== WW domain-containing protein (PCIF1) in Gallus gallus ==

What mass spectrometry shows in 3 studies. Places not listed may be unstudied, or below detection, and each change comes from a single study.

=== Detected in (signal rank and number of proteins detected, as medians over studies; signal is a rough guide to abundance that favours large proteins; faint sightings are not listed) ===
- DT40 cells [rank 2300 of 6100 (1 study)]
- bursa of Fabricius (Gallus gallus with Reticuloendotheliosis virus) [rank 2600 of 5600 (1 study)]

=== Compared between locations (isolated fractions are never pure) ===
- migrasomes (collagen) vs cell body — Gallus gallus embryo cells — 1.3x lower (n=3)
- migrasomes (trypsin) vs cell body — Gallus gallus embryo cells — 1.5x lower (n=2)